## BORCS7, BLOC-1-related complex subunit 7, Gallus gallus [A0A1L1RK18]

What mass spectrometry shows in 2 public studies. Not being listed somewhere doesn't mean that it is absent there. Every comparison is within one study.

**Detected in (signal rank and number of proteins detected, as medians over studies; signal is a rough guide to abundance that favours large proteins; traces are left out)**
* DT40 cells [no. 3800 of 6100 (1 study)]

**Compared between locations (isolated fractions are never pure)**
* migrasomes (collagen) vs cell body — Gallus gallus embryo cells — 1.5-fold lower (n=3)
* migrasomes (trypsin) vs cell body — Gallus gallus embryo cells — 1.9-fold lower (n=2)